Arabidopsis thaliana NRPC1 – DNA-directed RNA polymerase III subunit 1

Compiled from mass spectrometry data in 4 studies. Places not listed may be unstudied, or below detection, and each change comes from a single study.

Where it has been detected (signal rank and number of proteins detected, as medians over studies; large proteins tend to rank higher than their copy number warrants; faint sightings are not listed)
• root | rank 4600 of 7800 (2 studies, 3900 to 5300)

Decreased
• Cvi-0 vs Col-0, imbibed seeds, monosomal fraction, in seeds of Arabidopsis thaliana accession Cvi-0 vs seeds of Arabidopsis thaliana accession Col-0: 3x (n=3)

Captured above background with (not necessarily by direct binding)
• CHR4 pull-down vs YFP alone, in GFP-trap pull-downs from nuclei of Arabidopsis thaliana shoot tissue: 3.6x (n=3)